SAOUHSC_02443 (Alkaline shock response membrane anchor protein AmaP), Staphylococcus aureus [Q2FW64]

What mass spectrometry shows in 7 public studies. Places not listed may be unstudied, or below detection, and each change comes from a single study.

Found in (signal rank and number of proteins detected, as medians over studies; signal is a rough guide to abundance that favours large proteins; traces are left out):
* cultured cells	rank 550 of 1500 (6 studies, 14 to 1000)

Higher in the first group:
* Staphylococcus aureus NCTC 8325 cells grown in B medium; sorafenib-resistant isolate (2nd) vs wild type: 2.2-fold (n=4)
* Staphylococcus aureus NCTC 8325 cells grown in B medium; sorafenib-resistant isolate (3rd) vs wild type: 2-fold (n=4)
* ciprofloxacin-resistant Staphylococcus aureus (strain NCTC 8325 background); A549 cell infection environment vs TSB medium: 3.5-fold (n=3)

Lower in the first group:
* ciprofloxacin-resistant Staphylococcus aureus (strain NCTC 8325 background) vs ciprofloxacin-sensitive Staphylococcus aureus (strain NCTC 8325 background); ciprofloxacin-resistant vs ciprofloxacin-sensitive strain, both in TSB medium: 2-fold (n=3)
* Staphylococcus aureus USA300 JE2 strains grown in Mueller-Hinton broth; monensin-resistant mutant 1 vs susceptible parent strain: 1.8-fold (n=2)
* Staphylococcus aureus USA300 JE2 strains grown in Mueller-Hinton broth; monensin-resistant mutant 2 vs susceptible parent strain: 14-fold (n=2)
* Staphylococcus aureus USA300 JE2 strains grown in Mueller-Hinton broth; monensin-resistant mutant 3 vs susceptible parent strain: 1.8-fold (n=2)
* Staphylococcus aureus USA300 JE2 strains grown in Mueller-Hinton broth; monensin-resistant mutant 4 vs susceptible parent strain: 17-fold (n=2)
* Staphylococcus aureus NCTC 8325 cultures in exponential growth phase; 3.13 µM I16 vs DMSO, exponential phase: 2.4-fold (n=3)
* Staphylococcus aureus NCTC 8325 cultures in stationary growth phase; 3.13 µM I16 vs DMSO, stationary phase: 2.9-fold (n=3)